**Alpha/beta-Hydrolases superfamily protein (MWD9.26) in Arabidopsis thaliana**

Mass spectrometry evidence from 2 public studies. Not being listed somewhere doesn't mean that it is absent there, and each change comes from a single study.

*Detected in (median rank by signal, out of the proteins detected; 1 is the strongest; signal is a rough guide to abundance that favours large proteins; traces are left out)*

* seed: rank 930 of 7800 (1 study)

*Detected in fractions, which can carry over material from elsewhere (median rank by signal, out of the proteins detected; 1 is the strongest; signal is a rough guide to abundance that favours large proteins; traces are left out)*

* seed, polysomes: rank 850 of 5300 (1 study)
* seed, monosomes: rank 1200 of 6300 (1 study)

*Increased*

* Cvi-0 vs Col-0, imbibed seeds, monosomal fraction, in seeds of Arabidopsis thaliana accession Cvi-0 vs seeds of Arabidopsis thaliana accession Col-0: 2.4x (n=3)

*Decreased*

* imbibed (48 h) vs after-ripened seeds, monosomal fraction, in seeds of Arabidopsis thaliana accession Col-0: 4.3x (n=3)